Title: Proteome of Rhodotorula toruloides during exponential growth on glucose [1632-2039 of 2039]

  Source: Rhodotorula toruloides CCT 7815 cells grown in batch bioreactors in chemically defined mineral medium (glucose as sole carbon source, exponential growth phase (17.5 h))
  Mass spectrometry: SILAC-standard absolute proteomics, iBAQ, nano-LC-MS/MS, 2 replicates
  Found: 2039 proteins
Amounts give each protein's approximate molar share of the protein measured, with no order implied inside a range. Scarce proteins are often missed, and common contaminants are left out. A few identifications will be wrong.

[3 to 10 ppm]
Gene	Protein
MDE1	Methylthioribulose-1-phosphate dehydratase
RHTO_00052	Cullin 3
RHTO_00055	Chromosome segregation protein, Pcs1
RHTO_00108	Mitochondrial outer membrane protein, MIM1/TOM13
RHTO_00142	Pre-mRNA-splicing factor ATP-dependent RNA helicase PRP16
RHTO_00172	Mitochondrial phosphate carrier protein
RHTO_00180	Protein polybromo-1
RHTO_00192	Carboxypeptidase
RHTO_00203	Allergen
RHTO_00217	Pyridoxamine 5-phosphate oxidase-like protein
RHTO_00231	Pre-mRNA-splicing factor 38A
RHTO_00244	RNA-binding protein 25
RHTO_00254	Chromatin SPT2 family protein
RHTO_00256	Tuftelin-interacting protein 11
RHTO_00287	UDP-N-acetylglucosamine pyrophosphorylase
RHTO_00298	Component of oligomeric golgi complex 2
RHTO_00321	Mannosyltransferase
RHTO_00330	Secretory pathway protein Ssp120
RHTO_00338	RNA helicase
RHTO_00341	INO80 complex subunit F domain-containing protein
RHTO_00506	Translation initiation factor eIF-2B epsilon subunit
RHTO_00556	Pyridoxine 4-dehydrogenase
RHTO_00751	Sorting nexin mvp1
RHTO_00827	Clr2_transil domain-containing protein
RHTO_00828	Vacuolar protein sorting VPS16
RHTO_00874	Heparinase II/III family protein
RHTO_00892	Pseudouridylate synthase
RHTO_00901	Protein disulfide-isomerase
RHTO_01000	BUD22 family protein
RHTO_01102	Ras-related protein Rap-11A
RHTO_01154	Prenylcysteine oxidase
RHTO_01161	Uncharacterized protein
RHTO_01162	Golgi transport protein Sly1
RHTO_01190	AP-2 complex subunit alpha
RHTO_01251	RNA helicase
RHTO_01279	RRP7 domain-containing protein
RHTO_01300	Calcium-dependent protein serine/threonine phosphatase
RHTO_01341	Carnitine O-acetyltransferase
RHTO_01370	Catalase
RHTO_01379	DNA mismatch repair protein MSH2
RHTO_01388	Calcium calmodulin-dependent protein kinase
RHTO_01404	Chitin synthase activator
RHTO_01501	Ubiquitin-activating enzyme E1-like
RHTO_01508	Phosphoglycerate mutase family protein
RHTO_01509	Transcription initiation factor TFIIF subunit beta
RHTO_01512	Arylalkylamine N-acetyltransferase
RHTO_01603	Vacuolar transporter chaperone 4
RHTO_01644	DDT domain-containing protein
RHTO_01674	Ubiquitin carboxyl-terminal hydrolase 16/45
RHTO_01714	Long-chain fatty alcohol oxidase, FAO1
RHTO_01731	Nuclear pore complex protein Nup85
RHTO_01771	Ribosome biogenesis protein Nop16
RHTO_01796	ATP-binding cassette, sub-family F, member 3
RHTO_01813	DNA-directed RNA polymerase III subunit RPC3
RHTO_01844	Ubiquitin carboxyl-terminal hydrolase
RHTO_01865	Proteophosphoglycan ppg4
RHTO_01896	Mitochondrial escape protein 2
RHTO_01991	CCCH zinc finger and SMR domain containing protein
RHTO_01996	Uridine kinase
RHTO_02130	Dolichyl-phosphate-mannose-protein mannosyltransferase, glycosyltransferase family 39 protein
RHTO_02159	Protein-serine/threonine kinase
RHTO_02162	Bystin
RHTO_02183	Translation initiation factor IF3
RHTO_02266	Amidase family protein
RHTO_02316	PHD finger and BAH domain protein (Snt2)
RHTO_02334	WD repeat domain phosphoinositide-interacting protein
RHTO_02403	40S ribosomal protein s25
RHTO_02473	Transcription corepressor
RHTO_02533	Carboxypeptidase
RHTO_02536	Saccharopine dehydrogenase / Homospermidine synthase family protein
RHTO_02549	Rho guanyl-nucleotide exchange factor
RHTO_02564	Multifunctional tryptophan biosynthesis protein
RHTO_02575	Ubiquitin-like domain-containing CTD phosphatase 1
RHTO_02595	G protein alpha subunit
RHTO_02605	L-lactate dehydrogenase (Cytochrome)
RHTO_02614	Hyaluronan/mRNA-binding protein
RHTO_02654	Putative hydrolases of HD superfamily
RHTO_02661	Gluconokinase
RHTO_02717	Uncharacterized protein
RHTO_02742	Polyadenylation factor subunit 2
RHTO_02747	Beta-lactamase
RHTO_02816	SCY1-like protein kinase
RHTO_02822	Nuclear control of ATPase protein
RHTO_02887	Dimethylaniline monooxygenase (N-oxide forming)
RHTO_02930	Proteophosphoglycan 5
RHTO_02946	E3 ubiquitin-protein ligase
RHTO_02949	Cell cycle control protein, Cwf22
RHTO_02965	Histone acetyltransferase type B catalytic subunit
RHTO_02970	Zinc finger, RING-type domain containing protein
RHTO_02991	CDK inhibitor PHO81
RHTO_03013	Histone demethylase JARID1
RHTO_03028	AP-2 complex subunit mu-1
RHTO_03032	Indole-3-acetaldehyde reductase (NADPH)
RHTO_03035	Zinc finger, PHD-type protein
RHTO_03139	Methionyl-tRNA synthetase
RHTO_03143	High-glucose-regulated protein 8
RHTO_03154	Phospho-2-dehydro-3-deoxyheptonate aldolase
RHTO_03170	DNA damage-binding protein CMR1
RHTO_03200	Mitochondrial import inner membrane translocase subunit TIM54
RHTO_03271	Microtubule associated protein
RHTO_03342	3-oxoacyl-[acyl-carrier protein] reductase
RHTO_03360	Choline-phosphate cytidylyltransferase
RHTO_03369	Vacuolar protein sorting-associated protein 35
RHTO_03399	Phosphatidylserine decarboxylase
RHTO_03471	RNA processing-related mitochondrial RNA degradation
RHTO_03489	Ser/thr/tyr protein kinase RAD53
RHTO_03502	Translocation protein SEC63
RHTO_03509	Replication factor C subunit 4
RHTO_03561	Arsenite-resistance protein 2
RHTO_03572	3-methyl-2-oxobutanoate hydroxymethyltransferase
RHTO_03625	RNA recognition motif domain containing protein
RHTO_03670	ATP-dependent DNA helicase
RHTO_03688	DNA-directed RNA polymerase subunit beta
RHTO_03699	60S ribosomal protein l28
RHTO_03742	MICOS complex subunit
RHTO_03743	ASF1-like histone chaperone
RHTO_03811	rRNA processing protein Nop9
RHTO_03842	Dolichyl-diphosphooligosaccharide--protein glycosyltransferase subunit 1
RHTO_03863	Mitochondrial exoribonuclease Cyt-4
RHTO_03890	Acyl-coenzyme A oxidase
RHTO_03897	Guanine deaminase
RHTO_03942	Chitin synthase
RHTO_03996	ATP-dependent Clp protease ATP-binding subunit ClpX
RHTO_04092	Type A von Willebrand factor and ATPase domain containing protein
RHTO_04099	Acyl-protein thioesterase 1
RHTO_04137	Ubiquitin-conjugating enzyme E2 G2
RHTO_04141	Thyroid adenoma-associated protein-like protein
RHTO_04142	Cytochrome P450, family 4, subfamily A
RHTO_04192	Terpene cyclase/mutase family member
RHTO_04221	Cell division control protein
RHTO_04235	Glutamine-dependent NAD(+) synthetase
RHTO_04292	U1 small nuclear ribonucleoprotein 70kDa
RHTO_04294	Actin polymerization protein
RHTO_04298	Enoyl-CoA hydratase/isomerase family protein
RHTO_04341	tRNA-dihydrouridine(47) synthase
RHTO_04355	Glutamate carboxypeptidase II
RHTO_04357	Pre-mrna splicing factor 24
RHTO_04361	Mitochondrial K+-H+ exchange-related-domain containing protein
RHTO_04400	Proteophosphoglycan ppg4
RHTO_04401	E3 ubiquitin protein ligase
RHTO_04472	GARP complex subunit Vps53
RHTO_04477	Jumonji domain containing protein
RHTO_04480	Mitochondrial small subunit ribosomal protein S8
RHTO_04497	rRNA-processing protein EFG1
RHTO_04505	Structural maintenance of chromosome 4
RHTO_04517	GNAT family acetyltransferase
RHTO_04518	SFP1, transcription regulator
RHTO_04521	Tetratricopeptide repeat containing protein
RHTO_04526	Phospholipase
RHTO_04564	Zinc finger, PHD-type protein
RHTO_04578	C6 transcription factor
RHTO_04602	Phytoene dehydrogenase
RHTO_04656	Serine/threonine protein kinase
RHTO_04669	Glycerone kinase
RHTO_04670	Epsin domain protein
RHTO_04715	Pseudouridine synthase
RHTO_04742	Flavin reductase-like, FMN-binding domain containing protein
RHTO_04750	Vacuolar protein sorting-associated protein VPS13
RHTO_04769	Mitochondrial large subunit ribosomal protein L23
RHTO_04831	Zinc-binding oxidoreductase ToxD
RHTO_04852	Peptide hydrolase
RHTO_04894	Lipin 1
RHTO_04908	Regulator of G protein signaling
RHTO_04929	Ribosome biogenesis protein NOP53
RHTO_04931	DNA-directed RNA polymerase subunit beta
RHTO_04973	Sec1 family protein
RHTO_04984	WD40 repeat containing protein
RHTO_04987	Putative neuronal calcium sensor Ncs1
RHTO_04999	Transcription elongation factor TFIIS
RHTO_05029	COP9 signalosome complex subunit 12
RHTO_05057	U3 small nucleolar RNA-associated protein MPP10
RHTO_05111	WD repeat protein, G protein beta subunit-like protein
RHTO_05118	Nuclear movement protein nudC
RHTO_05128	Serine/threonine-protein phosphatase
RHTO_05151	DNA-directed RNA polymerase II subunit RPB3
RHTO_05201	Ubiquitin carboxyl-terminal hydrolase 4/11/15
RHTO_05266	DnaJ family protein
RHTO_05273	Translation machinery-associated protein 22
RHTO_05297	RNA-binding protein
RHTO_05308	Vacuolar protein sorting protein VPS46
RHTO_05369	WD repeat protein, U3 small nucleolar RNA-associated protein 12
RHTO_05403	COP9 signalosome complex subunit 7
RHTO_05405	Folylpolyglutamate synthase
RHTO_05417	Lipoyl(Octanoyl) transferase
RHTO_05439	Set and Cytidine deaminase-like domain containing protein
RHTO_05460	Glucose-repressible protein Grg1
RHTO_05575	Ribosome biogenesis protein BMS1
RHTO_05582	Beta-glucosidase
RHTO_05600	Zinc-binding alcohol dehydrogenase domain-containing protein
RHTO_05654	Histone H3-like centromeric protein A
RHTO_05663	Sortilin
RHTO_05690	Transcription elongation regulator 1
RHTO_05770	Usp (Universal stress protein) family protein
RHTO_05778	DNA repair protein rad16
RHTO_05785	ATP-dependent RNA helicase
RHTO_05794	Pre-rrna processing protein Utp22
RHTO_05804	P-loop containing nucleoside triphosphate hydrolase protein
RHTO_05811	DNA-directed RNA polymerases I and III subunit RPAC2
RHTO_05817	Thioredoxin Trp26 family protein
RHTO_05827	RNA-binding protein
RHTO_05830	Protein farnesyltransferase/geranylgeranyltransferase type-1 subunit alpha
RHTO_05832	Serine/threonine-protein kinase TOR
RHTO_05960	Uncharacterized protein
RHTO_05973	Translocation protein SEC72
RHTO_06005	Diphosphomevalonate decarboxylase
RHTO_06041	Calcium activated cation channel
RHTO_06059	ATP-dependent DNA helicase Hrp3
RHTO_06223	Extracellular matrix protein 14
RHTO_06253	Proteophosphoglycan ppg4
RHTO_06254	Histidinol-phosphate transaminase
RHTO_06270	Serine/threonine-protein phosphatase
RHTO_06280	ENTH domain containing protein
RHTO_06281	Zn(2)-C6 fungal-type transcription factor
RHTO_06288	ABC metal ion transporter, putative
RHTO_06301	U3 small nucleolar RNA-associated protein 13
RHTO_06318	Chromo domain-like containing protein
RHTO_06338	Oxidoreductase,Oxoglutarate/iron-dependent oxygenase family
RHTO_06359	Guanine nucleotide exchange factor, Ric8
RHTO_06367	DNA polymerase alpha subunit A
RHTO_06377	mRNA binding protein Pumilio
RHTO_06383	Cytochrome P450, family 46, subfamily A (Cholesterol 24(S)-hydroxylase)
RHTO_06385	Uncharacterized protein
RHTO_06388	Short-chain dehydrogenase/reductase SDR family protein
RHTO_06404	Zinc finger, C2H2-type transcription factor
RHTO_06591	Metal ion binding protein
RHTO_06596	Inositol/phosphatidylinositol phosphatase
RHTO_06597	Cleavage and polyadenylation specificity factor subunit 4
RHTO_06618	Amine oxidase
RHTO_06645	ADP-ribosylation factor 6
RHTO_06698	KH domain protein
RHTO_06748	Transcription regulator PAB1642
RHTO_06767	tRNA (M5U54) methyltransferase Trm2
RHTO_06787	Glycosyltransferase family 90 protein
RHTO_06805	Uncharacterized protein
RHTO_06824	Glycosyltransferase family 90 protein
RHTO_06878	CRAL/TRIO domain protein
RHTO_06921	Glutamate carboxypeptidase
RHTO_06940	Mitochondrial outer membrane protein IML2
RHTO_06974	Aminotransferase, classes I and II
RHTO_06978	Bud emergence protein 1
RHTO_06989	Peptide hydrolase
RHTO_07004	AP complex subunit beta
RHTO_07011	Tho2 protein
RHTO_07039	IRSp53/MIM-like domain-containing protein
RHTO_07130	Proteophosphoglycan ppg4
RHTO_07180	NADPH dehydrogenase
RHTO_07268	mRNA 3-end-processing protein RNA14
RHTO_07284	Cation-transporting ATPase
RHTO_07314	Pre-rrna processing protein
RHTO_07349	AB hydrolase-1 domain-containing protein
RHTO_07366	UBA domain-containing protein
RHTO_07425	Acetolactate synthase
RHTO_07442	DNA repair protein rad50
RHTO_07496	Splicing factor U2AF 65 kDa subunit
RHTO_07573	4-aminobutyrate aminotransferase / (S)-3-amino-2-methylpropionate transaminase
RHTO_07597	Complex 1 LYR protein domain-containing protein
RHTO_07704	Transformation/transcription domain-associated protein
RHTO_07733	Uncharacterized protein
RHTO_07736	Cupin domain protein
RHTO_07772	G-protein complex beta subunit
RHTO_07807	ATPase, AAA-type domain containing protein
RHTO_07949	Oxysterol-binding protein
RHTO_07973	Actin-related protein 5
RHTO_07991	Glucose repression mediator protein
RHTO_08010	Cardiolipin synthase
RHTO_08035	Arrestin domain protein
RHTO_08048	Glycoside hydrolase, family 5
RHTO_08094	Vacuolar sorting-associated protein VPS27
RHTO_08117	Cullin 4

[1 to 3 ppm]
Gene	Description
RHTO_00086	Uncharacterized protein
RHTO_00144	Translation initiation factor eIF-2B delta subunit
RHTO_00429	alpha-1,2-Mannosidase
RHTO_00442	Peroxisomal biogenesis factor 19
RHTO_00472	Paired amphipathic helix protein Sin3a
RHTO_00487	AGC/YANK protein kinase
RHTO_00519	RNA m(5)C methyltransferase
RHTO_00831	DNA polymerase gamma subunit 1
RHTO_00957	Ubiquitin carboxyl-terminal hydrolase 10
RHTO_01070	Ribonucleoside-diphosphate reductase subunit M2
RHTO_01248	Proteasome activator subunit 4
RHTO_01250	DNA repair protein rad8
RHTO_01393	Spindle pole body component
RHTO_01627	Two-component system, OmpR family, sensor histidine kinase VicK
RHTO_01632	DNA ligase
RHTO_01717	Translation initiation factor eIF-2B gamma subunit
RHTO_01945	Phospholipid:diacylglycerol acyltransferase
RHTO_01958	Peroxin-1
RHTO_02034	Translation Initiation factor eIF-4e-like domain protein
RHTO_02148	Cleavage and polyadenylation specificity factor
RHTO_02258	Exosome complex exonuclease RRP6
RHTO_02335	WD repeat protein, U3 small nucleolar RNA-associated protein 21
RHTO_02336	Protein HIR
RHTO_02352	Peptidase M20 domain-containing protein 2
RHTO_02358	Ornithine aminotransferase
RHTO_02366	Gamma-butyrobetaine dioxygenase, autophagy-related protein 8
RHTO_02392	RNA-binding protein
RHTO_02404	N-acetyltransferase NAT13
RHTO_02419	Cleavage and polyadenylation specificity factor subunit 3
RHTO_02459	Chitin synthase
RHTO_02653	Histone H5 family protein
RHTO_02684	Serine/threonine protein kinase PRP4
RHTO_02780	Phosphatidylinositol 4-kinase
RHTO_02818	6-phosphofructo-2-kinase / fructose-2,6-bisphosphatase
RHTO_02860	GARP complex component Vps54
RHTO_02900	Acetoacetate-CoA synthase
RHTO_02917	DNA polymerase phi subunit
RHTO_02998	RNA binding protein Jsn1
RHTO_03058	Glycerol-3-phosphate O-acyltransferase / dihydroxyacetone phosphate acyltransferase
RHTO_03176	Isoleucyl-trna synthetase
RHTO_03226	Methionine aminopeptidase
RHTO_03242	PH domain containing protein
RHTO_03547	Transcription factor PacC
RHTO_03609	Sterol carrier protein 2
RHTO_03751	Poly(U) polymerase CID1
RHTO_03889	Phox-like domain-containing protein
RHTO_04004	SH3 domain protein
RHTO_04169	L-serine dehydratase
RHTO_04174	Zinc finger protein, nitric oxide synthase-interacting protein
RHTO_04241	Exocyst complex component sec6
RHTO_04310	Aldehyde dehydrogenase
RHTO_04596	U3 small nucleolar RNA-associated protein 4
RHTO_04729	Nuclear RNA export factor 1/2
RHTO_04759	C2 domain protein
RHTO_04810	Pyridoxal phosphate homeostasis protein
RHTO_04911	Aminoacyl-tRNA ligase
RHTO_04915	Glucosamine 6-phosphate N-acetyltransferase
RHTO_05071	DNA topoisomerase 2-associated protein PAT1
RHTO_05174	Tricalbin
RHTO_05176	C-3 sterol dehydrogenase
RHTO_05280	1,3-beta-glucan synthase, glycosyltransferase family 48 protein
RHTO_05361	Kinetochore protein Spc25
RHTO_05363	Late secretory pathway protein AVL9 family protein
RHTO_05437	ABC bile acid transporter
RHTO_05477	Nuclear pore complex protein Nup214
RHTO_05499	DNA ligase
RHTO_05516	Urease
RHTO_05610	Uncharacterized protein
RHTO_05613	Glutathione S-transferase
RHTO_05892	Uncharacterized protein
RHTO_05970	Acyl-CoA dehydrogenase
RHTO_06098	Cell division cycle 2-like protein
RHTO_06149	NmrA-like domain containing protein
RHTO_06196	Trehalose synthase, glycosyltransferase family 4 protein
RHTO_06252	Short-chain dehydrogenase/reductase
RHTO_06275	Uncharacterized protein
RHTO_06350	Translation initiation factor IF-2
RHTO_06351	Serine/threonine protein kinase ATG1
RHTO_06352	D-lactate dehydrogenase
RHTO_06360	Oxysterol-binding protein
RHTO_06391	Glyceronephosphate O-acyltransferase
RHTO_06422	YT521-B-like splicing factor
RHTO_06437	Condensin complex subunit 2
RHTO_06541	Mitochondrial carrier protein
RHTO_06544	Beta-catenin-like protein 1
RHTO_06567	Uncharacterized protein
RHTO_06620	Protein-serine/threonine kinase
RHTO_06665	Cleavage and polyadenylation specificity factor subunit 1
RHTO_06817	Sec7 guanine nucleotide exchange factor
RHTO_06840	Protein-histidine kinase
RHTO_07007	Capsular associated protein, glycosyltransferase family 90 protein
RHTO_07131	Chromosome segregation protein
RHTO_07138	Sterol 3-beta-glucosyltransferase
RHTO_07274	Nuclear pore complex, nucleoporin 88 family protein
RHTO_07288	Cytoplasmic dynein heavy chain 1
RHTO_07316	Chitin synthase, glycosyltransferase family 2 protein
RHTO_07347	tRNA nucleotidyltransferase (CCA-adding enzyme)
RHTO_07373	Neuroguidin-like protein
RHTO_07403	Peptidase S9, prolyl oligopeptidase
RHTO_07555	Tubulin-specific chaperone D
RHTO_07667	DNA excision repair protein ERCC-2
RHTO_07799	Exopolyphosphatase
RHTO_07889	Zinc-type alcohol dehydrogenase
RHTO_07970	Mtf2-like C-terminal domain-containing protein
RHTO_08018	Pre-rRNA-processing protein ESF1
RHTO_08019	Bromodomain-containing factor 1

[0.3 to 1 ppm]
Gene	Protein name
RHTO_00406	Intra-Golgi transport-related protein
RHTO_00642	UDP-glucose:glycoprotein glucosyltransferase
RHTO_00706	Guanine nucleotide exchange factor Vps9
RHTO_01683	Phenol 2-monooxygenase
RHTO_02478	Ornithine cyclodeaminase
RHTO_02660	DNA polymerase
RHTO_02665	GTPase activating protein
RHTO_03004	Chromatin assembly factor 1 subunit A
RHTO_03246	NAD dependent oxidoreductase
RHTO_03311	Programmed cell death protein 2
RHTO_03847	Zinc-binding alcohol dehydrogenase/oxidoreductase
RHTO_04250	Anucleate primary sterigmata protein b
RHTO_04273	Cell cycle control protein, Cwf19
RHTO_04402	Kinesin-like protein
RHTO_04493	Polypeptide N-acetylglucosaminyltransferase, glycosyltransferase family 41 protein
RHTO_04916	Cryptochrome DASH
RHTO_04982	Rho GTPase-activating protein
RHTO_05510	Sas10p
RHTO_06123	Endothelin-converting enzyme, metalloendopeptidase
RHTO_06295	Ferredoxin-nitrate reductase
RHTO_06374	Coiled-coil domain-containing protein 55
RHTO_06566	AAA family ATPase
RHTO_06758	Antiviral protein SKI3
RHTO_07388	Transducin (Beta)-like 1
RHTO_07786	Proteophosphoglycan ppg4
RHTO_07880	CsbD-like family protein
RHTO_07916	Component of oligomeric golgi complex 5
RHTO_08131	Short-chain dehydrogenase/reductase SDR family protein

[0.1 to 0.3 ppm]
Symbol	Protein name
RHTO_01533	Two-component system, chemotaxis family, sensor kinase Cph1
RHTO_02449	RhoA GTPase effector DIA/Diaphanous
RHTO_03209	Exocyst complex, component Exoc1
RHTO_06211	BTB domain transcription factor
RHTO_07670	Sister chromatid cohesion protein